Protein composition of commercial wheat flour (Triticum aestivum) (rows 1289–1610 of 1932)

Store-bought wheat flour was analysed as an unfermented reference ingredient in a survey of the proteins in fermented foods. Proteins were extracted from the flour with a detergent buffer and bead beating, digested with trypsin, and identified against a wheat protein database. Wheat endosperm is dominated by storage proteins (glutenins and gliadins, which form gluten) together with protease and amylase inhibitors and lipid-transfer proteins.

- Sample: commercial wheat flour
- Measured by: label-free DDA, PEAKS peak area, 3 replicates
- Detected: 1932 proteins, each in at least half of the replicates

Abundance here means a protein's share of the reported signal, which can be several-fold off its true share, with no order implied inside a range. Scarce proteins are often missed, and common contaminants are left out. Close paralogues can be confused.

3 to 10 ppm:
- J domain-containing protein (A0A3B5XZM9)
- Signal recognition particle 54 kDa protein (A0A3B5Y4D9)
- Small nuclear ribonucleoprotein Sm D1 (A0A3B6B0E5)
- Ancestral coatomer element 1 Sec16/Sec31 domain-containing protein (A0A3B6C182)
- glutamate synthase (ferredoxin) (A0A3B6C1F7)
- Acireductone dioxygenase (A0A3B6IX92)
- Metal-dependent protein hydrolase (A0A3B6NQQ3)
- NAD(P)H dehydrogenase subunit H (A0A3B6QCQ1)
- RING-type domain-containing protein (A0A3B6RMW1)
- Uncharacterized protein (A0A3B6SMV6)
- acetyl-CoA carboxylase (Acc-1)
- Asparagine synthetase [glutamine-hydrolyzing] (ASN3)
- RuvB-like helicase (CAMPLR22A2D_LOCUS1819)
- DUF2470 domain-containing protein (CAMPLR22A2D_LOCUS1857)
- Phytocyanin domain-containing protein (CAMPLR22A2D_LOCUS1886)
- protein-serine/threonine phosphatase (CAMPLR22A2D_LOCUS2180)
- Ketoreductase domain-containing protein (CAMPLR22A2D_LOCUS2836)
- dihydrolipoyllysine-residue succinyltransferase (CAMPLR22A2D_LOCUS339)
- Amidase domain-containing protein (CAMPLR22A2D_LOCUS340)
- Uncharacterized protein (CAMPLR22A2D_LOCUS3739)
- Sucrose synthase (CAMPLR22A2D_LOCUS4067)
- Aspartate/glutamate/uridylate kinase domain-containing protein (CAMPLR22A2D_LOCUS4144)
- Uncharacterized protein (CAMPLR22A2D_LOCUS4232)
- Pectinesterase inhibitor domain-containing protein (CAMPLR22A2D_LOCUS4529)
- dolichyl-diphosphooligosaccharide--protein glycotransferase (CAMPLR22A2D_LOCUS5508)
- E3 UFM1-protein ligase 1 homolog (CFC21_005219)
- Gamma-soluble NSF attachment protein (CFC21_005454)
- Uncharacterized protein (CFC21_006113)
- SUI1 domain-containing protein (CFC21_008021)
- Uncharacterized protein (CFC21_008508)
- CobW/HypB/UreG nucleotide-binding domain-containing protein (CFC21_009031)
- tryptophan synthase (CFC21_009369)
- DNA damage-binding protein 1 (CFC21_009490)
- Uncharacterized protein (CFC21_012053)
- Dienelactone hydrolase domain-containing protein (CFC21_012207)
- Endoplasmic reticulum vesicle transporter C-terminal domain-containing protein (CFC21_012811)
- Cupin 2 conserved barrel domain-containing protein (CFC21_013345)
- Uncharacterized protein (CFC21_013439)
- VIP1 protein (CFC21_013480)
- glucose-6-phosphate 1-epimerase (CFC21_013908)
- Lon protease homolog mitochondrial (CFC21_015312)
- Peroxidase (CFC21_015417)
- FYVE-type domain-containing protein (CFC21_016204)
- Secondary thiamine-phosphate synthase enzyme (CFC21_016293)
- Thioredoxin domain-containing protein (CFC21_016534)
- non-specific serine/threonine protein kinase (CFC21_016569)
- Uncharacterized protein (CFC21_016985)
- Phospholipase A-2-activating protein (CFC21_017019)
- Ribosomal protein/NADH dehydrogenase domain-containing protein (CFC21_017078)
- Glucose-6-phosphate 1-dehydrogenase (CFC21_017579)
- chitinase (CFC21_017866)
- Protein argonaute 2 (CFC21_018558)
- Gelsolin-like domain-containing protein (CFC21_018710)
- homoserine kinase (CFC21_019084)
- Vacuolar ATP synthase subunit D (CFC21_019650)
- Dihydroorotate dehydrogenase (quinone) mitochondrial (CFC21_020035)
- CBS domain-containing protein (CFC21_020475)
- AIG1-like protein (CFC21_021825)
- NADH dehydrogenase [ubiquinone] iron-sulfur protein 4 mitochondrial (CFC21_022697)
- peptidylprolyl isomerase (CFC21_023535)
- Isocitrate lyase (CFC21_023593)
- Fe2OG dioxygenase domain-containing protein (CFC21_024143)
- Bifunctional inhibitor/plant lipid transfer protein/seed storage helical domain-containing protein (CFC21_025317)
- Fe2OG dioxygenase domain-containing protein (CFC21_026286)
- Peptidase A1 domain-containing protein (CFC21_026653)
- Dolichyl-diphosphooligosaccharide--protein glycosyltransferase subunit 1 (CFC21_026778)
- Amidase domain-containing protein (CFC21_027348)
- 3-oxoacyl-[acyl-carrier-protein] reductase (CFC21_029878)
- Uncharacterized protein (CFC21_029954)
- Bifunctional inhibitor/plant lipid transfer protein/seed storage helical domain-containing protein (CFC21_031606)
- Diacylglycerol kinase (CFC21_032494)
- sphinganine-1-phosphate aldolase (CFC21_034088)
- Fe2OG dioxygenase domain-containing protein (CFC21_034365)
- Uncharacterized protein (CFC21_034630)
- Serine/threonine-protein phosphatase 5 (CFC21_034652)
- AB hydrolase-1 domain-containing protein (CFC21_035009)
- GTP-binding protein SAR1A (CFC21_035189)
- Protein transport protein SEC23 (CFC21_035200)
- Uncharacterized protein (CFC21_035403)
- Peptidase A1 domain-containing protein (CFC21_037420)
- E2 ubiquitin-conjugating enzyme (CFC21_037698)
- S-formylglutathione hydrolase (CFC21_038093)
- NAD-dependent epimerase/dehydratase domain-containing protein (CFC21_038381)
- Peroxidase (CFC21_038415)
- Phospholipase/carboxylesterase/thioesterase domain-containing protein (CFC21_040411)
- leucine--tRNA ligase (CFC21_040856)
- Gamma carbonic anhydrase 1 mitochondrial (CFC21_041173)
- NAB domain-containing protein (CFC21_041621)
- Vacuolar ATP synthase subunit E (CFC21_041630)
- Dehydrin (CFC21_041809)
- Uncharacterized protein (CFC21_042230)
- ABC transporter domain-containing protein (CFC21_042838)
- PUA domain-containing protein (CFC21_044880)
- SHSP domain-containing protein (CFC21_045577)
- Non-specific lipid-transfer protein (CFC21_045640)
- Heme-binding protein 2 (CFC21_046612)
- Carbohydrate-binding-like fold protein (CFC21_047209)
- Calcium-dependent protein kinase (CFC21_047446)
- glutamate synthase (NADH) (CFC21_047819)
- Casein kinase substrate phosphoprotein PP28 domain-containing protein (CFC21_048081)
- Sm-like protein LSM2 (CFC21_048653)
- CRAL-TRIO domain-containing protein (CFC21_048972)
- Glucan endo-1 3-beta-D-glucosidase (CFC21_050024)
- Serine/threonine-protein phosphatase (CFC21_050985)
- DNA/RNA-binding protein Alba-like domain-containing protein (CFC21_050996)
- Uncharacterized protein (CFC21_051002)
- serine--tRNA ligase (CFC21_051207)
- Fibronectin type III-like domain-containing protein (CFC21_051311)
- Chorismate synthase (CFC21_051643)
- Outer envelope pore protein 16-2 chloroplastic (CFC21_052002)
- phosphoglycerate mutase (2 3-diphosphoglycerate-independent) (CFC21_052110)
- pyridoxal 5'-phosphate synthase (glutamine hydrolyzing) (CFC21_052590)
- Cytochrome b-c1 complex subunit 6 (CFC21_052879)
- Fe2OG dioxygenase domain-containing protein (CFC21_053124)
- Peptidase C1A papain C-terminal domain-containing protein (CFC21_053298)
- Dynamin-related protein 1C (CFC21_053434)
- 4-hydroxy-7-methoxy-3-oxo-3,4-dihydro-2H-1,4-benzoxazin-2-yl glucosidebeta-D-glucosidase (CFC21_053482)
- Glycine-rich protein (CFC21_053597)
- Outer envelope pore protein 24 chloroplastic (CFC21_053976)
- N-acetyltransferase domain-containing protein (CFC21_054471)
- Nudix hydrolase domain-containing protein (CFC21_055060)
- protein-tyrosine-phosphatase (CFC21_055458)
- ent-kaurenoic acid monooxygenase (CFC21_055459)
- Histidine-containing phosphotransfer protein (CFC21_056053)
- 3 4-dihydroxy-2-butanone kinase (CFC21_056473)
- Adenylyl cyclase-associated protein (CFC21_056496)
- Uncharacterized protein (CFC21_056497)
- Methylthioribose-1-phosphate isomerase (CFC21_057019)
- 4-hydroxy-tetrahydrodipicolinate synthase (CFC21_057638)
- THO1-MOS11 C-terminal domain-containing protein (CFC21_057972)
- V-type proton ATPase subunit a (CFC21_058198)
- Glucosidase II subunit alpha (CFC21_058412)
- mitogen-activated protein kinase kinase (CFC21_059107)
- NADH dehydrogenase [ubiquinone] 1 beta subcomplex subunit 7 (CFC21_059186)
- 60S ribosomal protein L21 (CFC21_059387)
- PCI domain-containing protein (CFC21_059514)
- Enoyl reductase (ER) domain-containing protein (CFC21_059688)
- Peptidyl-prolyl cis-trans isomerase (CFC21_059989)
- Uncharacterized protein (CFC21_060129)
- Germin-like protein (CFC21_060290)
- Inositol-1-monophosphatase (CFC21_061517)
- UDP-arabinopyranose mutase (CFC21_061524)
- Outer envelope pore protein 16-2 chloroplastic (CFC21_061880)
- Phosphoserine aminotransferase (CFC21_062779)
- Phytoene dehydrogenase (CFC21_063026)
- Uncharacterized protein (CFC21_063050)
- Fructose-bisphosphate aldolase (CFC21_063836)
- Uncharacterized protein (CFC21_064281)
- NADP-dependent oxidoreductase domain-containing protein (CFC21_064302)
- 1-acylglycerol-3-phosphate O-acyltransferase (CFC21_064778)
- Eukaryotic translation initiation factor 5A (CFC21_064821)
- EGF-like calcium-binding domain-containing protein (CFC21_065237)
- carbamoyl-phosphate synthase (glutamine-hydrolyzing) (CFC21_065334)
- Tropinone reductase-like 3 (CFC21_065408)
- ACT domain-containing protein (CFC21_065542)
- Thioredoxin domain-containing protein (CFC21_066090)
- Enoyl reductase (ER) domain-containing protein (CFC21_066146)
- SHSP domain-containing protein (CFC21_066309)
- C2 domain-containing protein (CFC21_066393)
- NAD-dependent epimerase/dehydratase domain-containing protein (CFC21_066652)
- Protein kinase domain-containing protein (CFC21_066724)
- Lipoxygenase (CFC21_067570)
- Casein kinase II subunit alpha (CFC21_067787)
- Large ribosomal subunit protein uL18 C-terminal eukaryotes domain-containing protein (CFC21_068072)
- ADF-H domain-containing protein (CFC21_068591)
- ADF-H domain-containing protein (CFC21_068596)
- Uncharacterized protein (CFC21_068598)
- sucrose-phosphate phosphatase (CFC21_069464)
- Small ribosomal subunit protein uS10 domain-containing protein (CFC21_069782)
- Phosphoribulokinase/uridine kinase domain-containing protein (CFC21_070052)
- Hcy-binding domain-containing protein (CFC21_070103)
- glutamine--tRNA ligase (CFC21_070322)
- Mitochondrial import inner membrane translocase subunit (CFC21_070354)
- Peptidase S9 prolyl oligopeptidase catalytic domain-containing protein (CFC21_070527)
- L-ascorbate peroxidase (CFC21_070714)
- ACT domain-containing protein ACR (CFC21_070803)
- Coatomer subunit zeta (CFC21_071193)
- UBC core domain-containing protein (CFC21_071334)
- Translocon Sec61/SecY plug domain-containing protein (CFC21_071384)
- SHSP domain-containing protein (CFC21_072015)
- 2Fe-2S ferredoxin-type domain-containing protein (CFC21_072551)
- Uncharacterized protein (CFC21_072890)
- T-complex protein 1 subunit beta (CFC21_073021)
- DUF3700 domain-containing protein (CFC21_073486)
- SMP domain-containing protein (CFC21_073511)
- Malate dehydrogenase (CFC21_073719)
- Uncharacterized protein (CFC21_074079)
- Polygalacturonase (CFC21_074259)
- Bifunctional inhibitor/plant lipid transfer protein/seed storage helical domain-containing protein (CFC21_074920)
- NAD-dependent epimerase/dehydratase domain-containing protein (CFC21_075080)
- GOLD domain-containing protein (CFC21_078442)
- UspA domain-containing protein (CFC21_079526)
- Polygalacturonase (CFC21_080286)
- Multiple inositol polyphosphate phosphatase (CFC21_080448)
- rRNA N-glycosylase (CFC21_080468)
- STI1 domain-containing protein (CFC21_081330)
- Knottin scorpion toxin-like domain-containing protein (CFC21_081401)
- Catalase (CFC21_081776)
- Dehydrin (CFC21_081959)
- CUE domain-containing protein (CFC21_082420)
- C2 domain-containing protein (CFC21_082549)
- Citrate synthase (CFC21_083075)
- Uncharacterized protein (CFC21_083308)
- lactoylglutathione lyase (CFC21_083583)
- Nucleolar protein 10 (CFC21_083697)
- GrpE protein homolog (CFC21_083747)
- PDZ domain-containing protein (CFC21_084176)
- Annexin (CFC21_084411)
- Lipocalin/cytosolic fatty-acid binding domain-containing protein (CFC21_084625)
- Nudix hydrolase domain-containing protein (CFC21_084958)
- ARC6 IMS domain-containing protein (CFC21_086666)
- Uncharacterized protein (CFC21_087642)
- TROVE domain-containing protein (CFC21_087645)
- Branched-chain-amino-acid aminotransferase-like protein 1 (CFC21_087868)
- Uncharacterized protein (CFC21_088178)
- UspA domain-containing protein (CFC21_088902)
- Lipocalin/cytosolic fatty-acid binding domain-containing protein (CFC21_089400)
- Uncharacterized protein (CFC21_090248)
- Protein arginine N-methyltransferase (CFC21_091682)
- NAC domain-containing protein (CFC21_091714)
- RanBP2-type domain-containing protein (CFC21_092413)
- 40S ribosomal protein S24 (CFC21_092519)
- Apoptosis inhibitor 5 (CFC21_092559)
- Glycosyltransferase 6 (CFC21_093466)
- PLAT domain-containing protein (CFC21_093623)
- Uncharacterized protein (CFC21_093929)
- Acetyl-coenzyme A synthetase (CFC21_094600)
- Ubiquitin carboxyl-terminal hydrolase (CFC21_094693)
- homoserine kinase (CFC21_094878)
- ACB domain-containing protein (CFC21_095441)
- Saposin B-type domain-containing protein (CFC21_096015)
- Cystathionine beta-lyase (CFC21_096380)
- Peptidase S9 prolyl oligopeptidase catalytic domain-containing protein (CFC21_096736)
- Tudor domain-containing protein (CFC21_097177)
- GOLD domain-containing protein (CFC21_097642)
- Activator of Hsp90 ATPase AHSA1-like N-terminal domain-containing protein (CFC21_097876)
- Transmembrane 9 superfamily member (CFC21_097980)
- NADH dehydrogenase [ubiquinone] iron-sulfur protein 6 mitochondrial (CFC21_098026)
- Enoyl reductase (ER) domain-containing protein (CFC21_098217)
- Carbohydrate kinase PfkB domain-containing protein (CFC21_098248)
- Glycine zipper 2TM domain-containing protein (CFC21_098251)
- DJ-1/PfpI domain-containing protein (CFC21_098562)
- Uncharacterized protein (CFC21_098616)
- 3-hydroxyisobutyryl-CoA hydrolase (CFC21_098780)
- DUF642 domain-containing protein (CFC21_099652)
- Phosphoglycerate kinase (CFC21_099863)
- V-type proton ATPase catalytic subunit A (CFC21_100055)
- Purple acid phosphatase (CFC21_100342)
- Uncharacterized protein (CFC21_100369)
- Fe2OG dioxygenase domain-containing protein (CFC21_101357)
- 20 kDa chaperonin chloroplastic (CFC21_101611)
- GOLD domain-containing protein (CFC21_101701)
- Alpha-mannosidase (CFC21_102024)
- FAS1 domain-containing protein (CFC21_102202)
- UBX domain-containing protein (CFC21_102708)
- RRM domain-containing protein (CFC21_103297)
- RNase III domain-containing protein (CFC21_103601)
- magnesium chelatase (CFC21_104998)
- Pectinesterase inhibitor domain-containing protein (CFC21_106593)
- SHSP domain-containing protein (CFC21_108262)
- NADP-dependent oxidoreductase domain-containing protein (CFC21_108272)
- Uncharacterized protein (CFC21_108321)
- glycine--tRNA ligase (CFC21_109079)
- GHMP kinase N-terminal domain-containing protein (CFC21_110573)
- PLD phosphodiesterase domain-containing protein (CFC21_111431)
- Senescence domain-containing protein (CFC21_111706)
- UspA domain-containing protein (CFC21_112164)
- Caleosin (Clo8)
- Uncharacterized protein (LOC123040814)
- Pre-mRNA-processing factor 19 (LOC123044996)
- UDP-glucose:glycoprotein glucosyltransferase (LOC123045395)
- DNA/RNA-binding protein Alba-like domain-containing protein (LOC123045466)
- P450 (LOC123048327)
- Saccharopine dehydrogenase NADP binding domain-containing protein (LOC123052201)
- CUE domain-containing protein (LOC123055426)
- CRAL-TRIO domain-containing protein (LOC123056975)
- glutamate synthase (NADH) (LOC123061864)
- Coatomer subunit zeta (LOC123062528)
- GYF domain-containing protein (LOC123063152)
- Vesicle-fusing ATPase (LOC123063420)
- Delta(3)-Delta(2)-enoyl-CoA isomerase (LOC123064030)
- 6-phosphogluconate dehydrogenase decarboxylating (LOC123064785)
- Uncharacterized protein (LOC123068651)
- RING-type domain-containing protein (LOC123071878)
- Sm domain-containing protein (LOC123079875)
- mRNA cap-binding protein (LOC123085358)
- Beta-adaptin-like protein (LOC123086170)
- 3-phosphoshikimate 1-carboxyvinyltransferase (LOC123088173)
- YTH domain-containing family protein (LOC123093206)
- UDP-glucose 6-dehydrogenase (LOC123095906)
- Uncharacterized protein (LOC123100358)
- aspartate--tRNA ligase (LOC123103284)
- GOLD domain-containing protein (LOC123104995)
- Ferritin (LOC123111406)
- Pantothenate kinase 2 (LOC123112822)
- DUF1618 domain-containing protein (LOC123123261)
- Fumarylacetoacetase-like C-terminal domain-containing protein (LOC123123589)
- Eukaryotic translation initiation factor 3 subunit J (LOC123131878)
- CUE domain-containing protein (LOC123132521)
- 3-hydroxyacyl-CoA dehydrogenase (LOC123136357)
- Acetyltransferase component of pyruvate dehydrogenase complex (LOC123143036)
- Peptidase S9 prolyl oligopeptidase catalytic domain-containing protein (LOC123150354)
- MYB-related protein (LOC123150896)
- Enoyl reductase (ER) domain-containing protein (LOC123152322)
- Acyl-coenzyme A oxidase (LOC123154854)
- isoleucine--tRNA ligase (LOC123155529)
- Signal recognition particle 19 kDa protein (LOC123160317)
- Selenoprotein O (LOC123164582)
- Major facilitator superfamily (MFS) profile domain-containing protein (LOC123181541)
- threonine synthase (LOC123182911)
- Actin (LOC123185737)
- Uncharacterized protein (LOC123187021)
- Signal peptidase complex subunit 2 (LOC123189330)
- Mitogen-activated protein kinase (MAPK)
- 4-hydroxy-tetrahydrodipicolinate synthase 1, chloroplastic (P24846)
- Phosphoethanolamine N-methyltransferase 1 (PEAMT1)
- Phosphoethanolamine N-methyltransferase (PEAMT2)
- Late embryogenesis abundant protein, group 3 (Q03968)
- Thioredoxin (Trxh9-1DS)
- Tubulin alpha chain (TUBA-5D)
- Tubulin beta-4 chain (TUBB4)
- H(+)-exporting diphosphatase (VP5-B)